Phosphoglycerate mutase (PGAM2) in Felis catus

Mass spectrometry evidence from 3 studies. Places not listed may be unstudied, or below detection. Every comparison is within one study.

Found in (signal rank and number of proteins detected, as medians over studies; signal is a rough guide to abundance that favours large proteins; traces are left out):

- skeletal muscle; #22 of 2100 (1 study)
- heart; #150 of 530 (1 study)
- renal medulla; #1200 of 2400 (1 study)